== OCIA domain containing 1 (OCIAD1) in Macaca fascicularis [A0A2K5VIX8] ==

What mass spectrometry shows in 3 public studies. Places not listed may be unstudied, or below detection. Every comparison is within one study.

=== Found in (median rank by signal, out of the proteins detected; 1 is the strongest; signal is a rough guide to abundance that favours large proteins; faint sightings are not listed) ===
• cerebral cortex	#2600 of 5300 (1 study)

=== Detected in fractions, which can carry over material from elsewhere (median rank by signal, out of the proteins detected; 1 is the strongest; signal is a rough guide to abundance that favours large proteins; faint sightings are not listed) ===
• cerebral cortex, synaptosomes	#1100 of 7900 (1 study)

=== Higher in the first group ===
• cryopreservation without AFP III vs fresh — sperm of adult cynomolgus macaques — 3.5x (n=3)